5569680, Piwi-like protein 2 in Aedes aegypti

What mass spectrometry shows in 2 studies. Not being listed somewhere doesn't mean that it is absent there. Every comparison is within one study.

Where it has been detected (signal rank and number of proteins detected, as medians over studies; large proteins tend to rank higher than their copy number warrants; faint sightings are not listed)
testis (Aedes aegypti with Wolbachia pipientis) [no. 300 of 2400 (1 study)]
Aag-2 cells (Aedes aegypti with Chikungunya virus) [no. 320 of 1300 (1 study)]
Aag-2 cells [no. 480 of 1400 (1 study)]

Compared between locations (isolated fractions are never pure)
Aedes aegypti; early embryo vs testis: quantified only in testis (n=3)